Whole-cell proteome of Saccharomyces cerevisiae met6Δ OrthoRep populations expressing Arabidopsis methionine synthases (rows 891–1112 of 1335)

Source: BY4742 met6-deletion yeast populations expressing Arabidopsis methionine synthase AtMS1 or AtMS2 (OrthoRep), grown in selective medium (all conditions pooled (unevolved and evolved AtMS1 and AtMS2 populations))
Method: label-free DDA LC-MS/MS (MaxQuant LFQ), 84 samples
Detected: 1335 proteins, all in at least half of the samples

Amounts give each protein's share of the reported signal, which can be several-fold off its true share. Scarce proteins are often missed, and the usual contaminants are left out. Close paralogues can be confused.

YTM1 (Ribosome biogenesis protein YTM1) [Q12024]: 88 ppm, detected in 78 of 84; SNC1 (Synaptobrevin homolog 1) [P31109]: 87 ppm, detected in 67 of 84; RAD51 (DNA repair protein RAD51) [P25454]: 87 ppm; MGM101 (Mitochondrial genome maintenance protein MGM101) [P32787]: 87 ppm; KRI1 (Protein KRI1) [P42846]: 87 ppm, detected in 54 of 84; DOG2/DOG1 (2-deoxyglucose-6-phosphate phosphatase 2) [P38773]: 87 ppm, detected in 78 of 84; SOL4 (6-phosphogluconolactonase 4) [P53315]: 86 ppm, detected in 82 of 84; NIF3 (NGG1-interacting factor 3) [P53081]: 86 ppm; DOT5 (Peroxiredoxin DOT5) [P40553]: 86 ppm, detected in 78 of 84; MYO3 (Myosin-3) [P36006]: 86 ppm, detected in 71 of 84; NIP7 (60S ribosome subunit biogenesis protein NIP7) [Q08962]: 85 ppm, detected in 80 of 84; GSY2 (Glycogen [starch] synthase isoform 2) [P27472]: 85 ppm; DBP3 (ATP-dependent RNA helicase DBP3) [P20447]: 85 ppm, detected in 82 of 84; UGA1 (4-aminobutyrate aminotransferase) [P17649]: 85 ppm; RBG1 (Ribosome-interacting GTPase 1) [P39729]: 85 ppm, detected in 79 of 84; PSE1 (Importin subunit beta-3) [P32337]: 85 ppm, detected in 83 of 84; PCS60 (Oxalate--CoA ligase) [P38137]: 85 ppm, detected in 73 of 84; SOL2 (6-phosphogluconolactonase-like protein 2) [P37262]: 85 ppm; VMA7 (V-type proton ATPase subunit F) [P39111]: 84 ppm; KTR1 (Alpha-1,2 mannosyltransferase KTR1) [P27810]: 84 ppm; CIC1 (Proteasome-interacting protein CIC1) [P38779]: 84 ppm, detected in 81 of 84; TPS3 (Trehalose synthase complex regulatory subunit TPS3) [P38426]: 83 ppm; SDS22 (Protein phosphatase 1 regulatory subunit SDS22) [P36047]: 83 ppm, detected in 82 of 84.
DDP1 (Diphosphoinositol polyphosphate phosphohydrolase DDP1) [Q99321]: 83 ppm, detected in 83 of 84; RPN8 (26S proteasome regulatory subunit RPN8) [Q08723]: 83 ppm; HEM15 (Ferrochelatase, mitochondrial) [P16622]: 82 ppm, detected in 83 of 84; YOR283W (Broad-specificity phosphatase YOR283W) [Q12040]: 82 ppm, detected in 81 of 84; GCD7 (Translation initiation factor eIF2B subunit beta) [P32502]: 82 ppm, detected in 83 of 84; QCR7 (Cytochrome b-c1 complex subunit 7, mitochondrial) [P00128]: 82 ppm, detected in 75 of 84; NMD3 (60S ribosomal export protein NMD3) [P38861]: 81 ppm; LOC1 (60S ribosomal subunit assembly/export protein LOC1) [P43586]: 81 ppm, detected in 76 of 84; UGA2 (Succinate-semialdehyde dehydrogenase [NADP(+)]) [P38067]: 81 ppm, detected in 82 of 84; COX13 (Cytochrome c oxidase subunit 13, mitochondrial) [P32799]: 80 ppm, detected in 82 of 84; SRM1 (Guanine nucleotide exchange factor SRM1) [P21827]: 80 ppm; PWP1 (Periodic tryptophan protein 1) [P21304]: 80 ppm; BNR1 (BNI1-related protein 1) [P40450]: 80 ppm, detected in 59 of 84; LSM4 (LSM complex subunit LSM4) [P40070]: 80 ppm, detected in 72 of 84; LCB2 (Serine palmitoyltransferase 2) [P40970]: 79 ppm, detected in 83 of 84; HXT3 (Low-affinity glucose transporter HXT3) [P32466]: 79 ppm, detected in 68 of 84; ACP1 (Acyl carrier protein, mitochondrial) [P32463]: 79 ppm, detected in 81 of 84; FMO1 (Thiol-specific monooxygenase) [P38866]: 79 ppm, detected in 62 of 84; NAT1 (N-terminal acetyltransferase A complex subunit NAT1) [P12945]: 78 ppm; ASF1 (Histone chaperone ASF1) [P32447]: 78 ppm, detected in 69 of 84; SNL1 (HSP70 co-chaperone SNL1) [P40548]: 77 ppm, detected in 74 of 84; HMT1 (Protein arginine N-methyltransferase 1) [P38074]: 77 ppm, detected in 82 of 84; PAM18 (Mitochondrial import inner membrane translocase subunit TIM14) [Q07914]: 77 ppm, detected in 64 of 84.
YKR018C (IML2-like protein YKR018C) [P36114]: 77 ppm, detected in 81 of 84; PRD1 (Saccharolysin) [P25375]: 76 ppm; FPR4 (FK506-binding protein 4) [Q06205]: 76 ppm, detected in 55 of 84; YBR085C-A (Uncharacterized protein YBR085C-A) [O43137]: 75 ppm, detected in 81 of 84; ERG25 (C-4 methylsterol oxidase ERG25) [P53045]: 75 ppm, detected in 74 of 84; AIM7 (Protein AIM7) [Q12156]: 74 ppm, detected in 75 of 84; YBR053C (Uncharacterized protein YBR053C) [P38235]: 74 ppm, detected in 80 of 84; GIM5 (Prefoldin subunit 5) [Q04493]: 74 ppm, detected in 74 of 84; INP53 (Polyphosphatidylinositol phosphatase INP53) [Q12271]: 74 ppm, detected in 75 of 84; NAB3 (Nuclear polyadenylated RNA-binding protein 3) [P38996]: 74 ppm, detected in 75 of 84; PRS2 (Ribose-phosphate pyrophosphokinase 2) [P38620]: 74 ppm, detected in 81 of 84; GGA2 (ADP-ribosylation factor-binding protein GGA2) [P38817]: 74 ppm, detected in 83 of 84; PHO85 (Cyclin-dependent protein kinase PHO85) [P17157]: 74 ppm, detected in 72 of 84; YMR196W (Uncharacterized protein YMR196W) [Q04336]: 73 ppm, detected in 72 of 84; YGL242C (Ankyrin repeat-containing protein YGL242C) [P53066]: 72 ppm, detected in 71 of 84; CAB4 (Phosphopantetheine adenylyltransferase) [P53332]: 72 ppm, detected in 83 of 84; PUT2 (Delta-1-pyrroline-5-carboxylate dehydrogenase, mitochondrial) [P07275]: 72 ppm, detected in 83 of 84; LSM7 (LSM complex subunit LSM7) [P53905]: 72 ppm, detected in 65 of 84; NTH1 (Cytosolic neutral trehalase) [P32356]: 72 ppm, detected in 78 of 84; OXP1 (5-oxoprolinase) [P28273]: 72 ppm, detected in 53 of 84; JLP1 (Alpha-ketoglutarate-dependent sulfonate dioxygenase) [Q12358]: 72 ppm, detected in 56 of 84; NOP6 (Nucleolar protein 6) [Q07623]: 72 ppm; NDI1 (Rotenone-insensitive NADH-ubiquinone oxidoreductase, mitochondrial) [P32340]: 71 ppm.
GCN3 (Translation initiation factor eIF2B subunit alpha) [P14741]: 71 ppm, detected in 77 of 84; NMA111 (Pro-apoptotic serine protease NMA111) [P53920]: 71 ppm, detected in 72 of 84; YMR178W (Uncharacterized protein YMR178W) [Q03219]: 71 ppm, detected in 79 of 84; HEK2 (Heterogeneous nuclear rnp K-like protein 2) [P38199]: 71 ppm, detected in 76 of 84; SMD3 (Small nuclear ribonucleoprotein Sm D3) [P43321]: 70 ppm, detected in 79 of 84; KAP95 (Importin subunit beta-1) [Q06142]: 70 ppm; DIS3 (Exosome complex exonuclease DIS3) [Q08162]: 70 ppm, detected in 62 of 84; HFD1 (Fatty aldehyde dehydrogenase HFD1) [Q04458]: 70 ppm, detected in 78 of 84; UBP6 (Ubiquitin carboxyl-terminal hydrolase 6) [P43593]: 70 ppm, detected in 79 of 84; ATG27 (Autophagy-related protein 27) [P46989]: 70 ppm, detected in 80 of 84; DIM1 (Dimethyladenosine transferase) [P41819]: 70 ppm, detected in 77 of 84; SNF4 (5'-AMP-activated protein kinase subunit gamma) [P12904]: 69 ppm; LSM12 (Protein LSM12) [P38828]: 69 ppm, detected in 72 of 84; ZTA1 (Probable quinone oxidoreductase) [P38230]: 69 ppm, detected in 67 of 84; FCY1 (Cytosine deaminase) [Q12178]: 68 ppm, detected in 83 of 84; EMP47 (Protein EMP47) [P43555]: 68 ppm, detected in 82 of 84; RPF2 (Ribosome biogenesis protein RPF2) [P36160]: 68 ppm, detected in 82 of 84; VPS74 (Vacuolar protein sorting-associated protein 74) [Q06385]: 67 ppm, detected in 71 of 84; NPA3 (GPN-loop GTPase 1) [P47122]: 67 ppm, detected in 82 of 84; TIM8 (Mitochondrial import inner membrane translocase subunit TIM8) [P57744]: 67 ppm, detected in 72 of 84; ZRT1 (Zinc-regulated transporter 1) [P32804]: 67 ppm, detected in 60 of 84; QNS1 (Glutamine-dependent NAD(+) synthetase) [P38795]: 67 ppm, detected in 81 of 84; BRX1 (Ribosome biogenesis protein BRX1) [Q08235]: 67 ppm, detected in 54 of 84.
SDH1 (Succinate dehydrogenase [ubiquinone] flavoprotein subunit, mitochondrial) [Q00711]: 67 ppm, detected in 73 of 84; CDC11 (Cell division control protein 11) [P32458]: 66 ppm; TIF4631 (Eukaryotic initiation factor 4F subunit p150) [P39935]: 66 ppm, detected in 78 of 84; SPT16 (FACT complex subunit SPT16) [P32558]: 66 ppm, detected in 81 of 84; GLC3 (1,4-alpha-glucan-branching enzyme) [P32775]: 66 ppm, detected in 80 of 84; YJU3 (Monoglyceride lipase) [P28321]: 66 ppm, detected in 71 of 84; RFA1 (Replication factor A protein 1) [P22336]: 66 ppm, detected in 80 of 84; WWM1 (WW domain-containing protein WWM1) [P43582]: 66 ppm, detected in 72 of 84; EMG1 (Ribosomal RNA small subunit methyltransferase NEP1) [Q06287]: 66 ppm, detected in 83 of 84; END3 (Actin cytoskeleton-regulatory complex protein END3) [P39013]: 65 ppm, detected in 81 of 84; SEC22 (Protein transport protein SEC22) [P22214]: 65 ppm, detected in 78 of 84; PRP43 (Pre-mRNA-splicing factor ATP-dependent RNA helicase PRP43) [P53131]: 65 ppm, detected in 83 of 84; PPH22 (Serine/threonine-protein phosphatase PP2A-2 catalytic subunit) [P23595]: 65 ppm, detected in 80 of 84; RPB8 (DNA-directed RNA polymerases I, II, and III subunit RPABC3) [P20436]: 65 ppm, detected in 73 of 84; PDR16 (Phosphatidylinositol transfer protein PDR16) [P53860]: 65 ppm; RPB3 (DNA-directed RNA polymerase II subunit RPB3) [P16370]: 65 ppm; UTP9 (U3 small nucleolar RNA-associated protein 9) [P38882]: 65 ppm, detected in 52 of 84; GLO1 (Glyoxalase I) [P50107]: 65 ppm, detected in 67 of 84; ALD3 (Aldehyde dehydrogenase [NAD(P)+] 2) [P54114]: 65 ppm, detected in 83 of 84; SSA4 (Heat shock protein SSA4) [P22202]: 65 ppm, detected in 83 of 84; NOG1 (Nucleolar GTP-binding protein 1) [Q02892]: 64 ppm, detected in 67 of 84; RFA3 (Replication factor A protein 3) [P26755]: 64 ppm, detected in 79 of 84; CMK2 (Calcium/calmodulin-dependent protein kinase II) [P22517]: 64 ppm, detected in 78 of 84.
DOA1 (Protein DOA1) [P36037]: 64 ppm, detected in 75 of 84; HAS1 (ATP-dependent RNA helicase HAS1) [Q03532]: 64 ppm, detected in 75 of 84; YJL068C (S-formylglutathione hydrolase) [P40363]: 64 ppm, detected in 80 of 84; LSM5 (LSM complex subunit LSM5) [P40089]: 64 ppm, detected in 77 of 84; PAM17 (Presequence translocated-associated motor subunit PAM17, mitochondrial) [P36147]: 64 ppm, detected in 81 of 84; PEP1 (Vacuolar protein sorting/targeting protein VPS10) [P32319]: 63 ppm, detected in 79 of 84; OSH7 (Oxysterol-binding protein homolog 7) [P38755]: 63 ppm; SAM4 (Homocysteine S-methyltransferase 2) [Q08985]: 63 ppm, detected in 82 of 84; ZRC1 (Vacuolar zinc transporter ZRC1) [P20107]: 63 ppm, detected in 70 of 84; DLD1 (D-lactate dehydrogenase [cytochrome] 1, mitochondrial) [P32891]: 63 ppm, detected in 82 of 84; SDS24 (Protein SDS24) [P38314]: 63 ppm, detected in 80 of 84; SSH1 (Sec sixty-one protein homolog) [P38353]: 63 ppm, detected in 81 of 84; MRPL33 (Large ribosomal subunit protein uL30m) [P20084]: 63 ppm, detected in 80 of 84; CRH1 (Congo red hypersensitive protein 1) [P53301]: 63 ppm, detected in 76 of 84; YNL115C (Uncharacterized vacuolar membrane protein YNL115C) [P53925]: 62 ppm, detected in 80 of 84; NOP7 (Pescadillo homolog) [P53261]: 62 ppm, detected in 82 of 84; PDR15 (ATP-dependent permease PDR15) [Q04182]: 62 ppm, detected in 52 of 84; PYK2 (Pyruvate kinase 2) [P52489]: 62 ppm; RRB1 (Ribosome assembly protein RRB1) [Q04225]: 62 ppm, detected in 74 of 84; KRE2 (Glycolipid 2-alpha-mannosyltransferase) [P27809]: 62 ppm, detected in 70 of 84; TRX3 (Thioredoxin-3, mitochondrial) [P25372]: 61 ppm, detected in 62 of 84; PGA3 (Plasma membrane-associated coenzyme Q6 reductase PGA3) [Q12746]: 61 ppm, detected in 78 of 84; MLC1 (Myosin light chain 1) [P53141]: 61 ppm, detected in 82 of 84.
SDS23 (Protein SDS23) [P53172]: 61 ppm, detected in 81 of 84; TCB1 (Tricalbin-1) [Q12466]: 61 ppm, detected in 82 of 84; YIL108W (Putative zinc metalloproteinase YIL108W) [P40483]: 61 ppm, detected in 74 of 84; VPS13 (Intermembrane lipid transfer protein VPS13) [Q07878]: 60 ppm, detected in 76 of 84; QRI1 (UDP-N-acetylglucosamine pyrophosphorylase) [P43123]: 60 ppm, detected in 78 of 84; TMA108 (Protein TMA108) [P40462]: 60 ppm; ELP3 (Elongator complex protein 3) [Q02908]: 60 ppm, detected in 78 of 84; TIM50 (Mitochondrial import inner membrane translocase subunit TIM50) [Q02776]: 60 ppm, detected in 64 of 84; SEC66 (Translocation protein SEC66) [P33754]: 60 ppm, detected in 65 of 84; GCD2 (Translation initiation factor eIF2B subunit delta) [P12754]: 60 ppm, detected in 83 of 84; GAD1 (Glutamate decarboxylase) [Q04792]: 60 ppm, detected in 67 of 84; GDA1 (Guanosine-diphosphatase) [P32621]: 59 ppm, detected in 80 of 84; PPX1 (Polyphosphatase) [P38698]: 59 ppm, detected in 82 of 84; YIM1 (Protein YIM1) [P28625]: 59 ppm, detected in 82 of 84; PNO1 (Pre-rRNA-processing protein PNO1) [Q99216]: 59 ppm; DIC1 (Mitochondrial dicarboxylate transporter) [Q06143]: 59 ppm, detected in 73 of 84; DPL1 (Sphingosine-1-phosphate lyase) [Q05567]: 59 ppm; CKA1 (Casein kinase II subunit alpha) [P15790]: 59 ppm, detected in 76 of 84; LTP1 (Low molecular weight phosphotyrosine protein phosphatase) [P40347]: 58 ppm, detected in 73 of 84; NOB1 (20S-pre-rRNA D-site endonuclease NOB1) [Q08444]: 58 ppm, detected in 64 of 84; NCE103 (Carbonic anhydrase) [P53615]: 58 ppm, detected in 69 of 84; FMP41 (Oxaloacetate tautomerase FMP41, mitochondrial) [P53889]: 58 ppm, detected in 73 of 84; SUB1 (RNA polymerase II transcriptional coactivator SUB1) [P54000]: 57 ppm, detected in 79 of 84.
NUG1 (Nuclear GTP-binding protein NUG1) [P40010]: 57 ppm, detected in 80 of 84; ALD2 (Aldehyde dehydrogenase [NAD(P)+] 1) [P47771]: 57 ppm, detected in 82 of 84; ERV29 (ER-derived vesicles protein ERV29) [P53337]: 57 ppm, detected in 67 of 84; MGE1 (GrpE protein homolog, mitochondrial) [P38523]: 57 ppm, detected in 79 of 84; MTC1 (Maintenance of telomere capping protein 1) [P47018]: 57 ppm, detected in 66 of 84; TY1B-NL1 (Transposon Ty1-NL1 Gag-Pol polyprotein) [Q12112]: 57 ppm, detected in 69 of 84; DUG2 (Probable di- and tripeptidase DUG2) [P38149]: 57 ppm, detected in 61 of 84; LEU9 (2-isopropylmalate synthase 2, mitochondrial) [Q12166]: 57 ppm, detected in 82 of 84; SFB3 (SED5-binding protein 3) [P38810]: 56 ppm, detected in 82 of 84; ISD11 (Protein ISD11) [Q6Q560]: 56 ppm, detected in 49 of 84; RPC19 (DNA-directed RNA polymerases I and III subunit RPAC2) [P28000]: 56 ppm, detected in 61 of 84; NNR2 (ATP-dependent (S)-NAD(P)H-hydrate dehydratase) [P36059]: 56 ppm, detected in 61 of 84; PHO8 (Repressible alkaline phosphatase) [P11491]: 56 ppm, detected in 61 of 84; GUT2 (Glycerol-3-phosphate dehydrogenase, mitochondrial) [P32191]: 56 ppm, detected in 82 of 84; SEH1 (Nucleoporin SEH1) [P53011]: 56 ppm, detected in 75 of 84; NFU1 (NifU-like protein, mitochondrial) [P32860]: 56 ppm, detected in 70 of 84; RPA49 (DNA-directed RNA polymerase I subunit RPA49) [Q01080]: 56 ppm, detected in 80 of 84; YNL035C (Uncharacterized WD repeat-containing protein YNL035C) [P53962]: 55 ppm, detected in 55 of 84; BNA4 (Kynurenine 3-monooxygenase) [P38169]: 55 ppm, detected in 59 of 84; YER134C (Putative magnesium-dependent phosphatase YER134C) [P40081]: 55 ppm, detected in 74 of 84; FET3 (Iron transport multicopper oxidase FET3) [P38993]: 54 ppm, detected in 67 of 84; PEX11 (Peroxisomal membrane protein PMP27) [Q12462]: 54 ppm, detected in 74 of 84; LAP2 (Leucine aminopeptidase 2) [Q10740]: 54 ppm, detected in 79 of 84.
PPH21 (Serine/threonine-protein phosphatase PP2A-1 catalytic subunit) [P23594]: 54 ppm, detected in 70 of 84; MNN9 (Mannan polymerase complexes subunit MNN9) [P39107]: 54 ppm; ENT3 (Epsin-3) [P47160]: 54 ppm, detected in 83 of 84; SNF1 (Carbon catabolite-derepressing protein kinase) [P06782]: 54 ppm, detected in 79 of 84; HGH1 (Protein HGH1) [P48362]: 54 ppm, detected in 82 of 84; YMR090W (UPF0659 protein YMR090W) [Q04304]: 53 ppm, detected in 75 of 84; IKI3 (Elongator complex protein 1) [Q06706]: 53 ppm, detected in 81 of 84; CAJ1 (Protein CAJ1) [P39101]: 53 ppm, detected in 71 of 84; TOS1 (Probable circularly permuted 1,3-beta-glucanase TOS1) [P38288]: 53 ppm, detected in 66 of 84; RRP3 (ATP-dependent rRNA helicase RRP3) [P38712]: 53 ppm, detected in 76 of 84; TIM23 (Mitochondrial import inner membrane translocase subunit TIM23) [P32897]: 53 ppm, detected in 67 of 84; AMD1 (AMP deaminase) [P15274]: 52 ppm, detected in 74 of 84; GRX5 (Monothiol glutaredoxin-5, mitochondrial) [Q02784]: 52 ppm, detected in 81 of 84; VIP1 (Inositol hexakisphosphate and diphosphoinositol-pentakisphosphate kinase) [Q06685]: 52 ppm, detected in 80 of 84; YKR070W (Mitochondrial hydrolase YKR070W) [P36151]: 52 ppm, detected in 79 of 84; YRA2 (RNA annealing protein YRA2) [P36036]: 52 ppm, detected in 74 of 84; CLC1 (Clathrin light chain) [P17891]: 52 ppm, detected in 62 of 84; YMC1 (Mitochondrial glycine transporter YMC1) [P32331]: 51 ppm, detected in 70 of 84; YPR127W (Putative pyridoxal reductase) [Q06494]: 51 ppm, detected in 65 of 84; CDC55 (Protein phosphatase PP2A regulatory subunit B) [Q00362]: 51 ppm, detected in 72 of 84; RRP12 (Ribosomal RNA-processing protein 12) [Q12754]: 51 ppm, detected in 79 of 84; TOH1 (Probable circularly permuted 1,3-beta-glucanase YJL171C) [P46992]: 50 ppm, detected in 75 of 84; TOM22 (Mitochondrial import receptor subunit TOM22) [P49334]: 50 ppm, detected in 62 of 84.
LSM1 (LSM1-LSM7 complex subunit LSM1) [P47017]: 50 ppm, detected in 78 of 84; MIC60 (MICOS complex subunit MIC60) [P36112]: 50 ppm, detected in 83 of 84; MNN11 (Probable alpha-1,6-mannosyltransferase MNN11) [P46985]: 50 ppm, detected in 72 of 84; SMD2 (Small nuclear ribonucleoprotein Sm D2) [Q06217]: 49 ppm, detected in 60 of 84; FES1 (Hsp70 nucleotide exchange factor FES1) [P38260]: 49 ppm, detected in 81 of 84; CUB1 (Cu(2+) suppressing and bleomycin sensitive protein 1) [Q08977]: 49 ppm, detected in 77 of 84; IMG1 (Large ribosomal subunit protein bL19m) [P25626]: 49 ppm, detected in 68 of 84; NNR1 (NAD(P)H-hydrate epimerase) [P40165]: 49 ppm, detected in 80 of 84; NAN1 (NET1-associated nuclear protein 1) [Q02931]: 49 ppm, detected in 82 of 84; YLR118C (Acyl-protein thioesterase 1) [Q12354]: 48 ppm, detected in 81 of 84; MAM33 (Mitochondrial acidic protein MAM33) [P40513]: 48 ppm, detected in 56 of 84; SLA1 (Actin cytoskeleton-regulatory complex protein SLA1) [P32790]: 48 ppm, detected in 70 of 84; RLP24 (Ribosome biogenesis protein RLP24) [Q07915]: 48 ppm, detected in 46 of 84; HRP1 (Nuclear polyadenylated RNA-binding protein 4) [Q99383]: 48 ppm, detected in 79 of 84; TMA17 (Translation machinery-associated protein 17) [Q12513]: 48 ppm, detected in 61 of 84.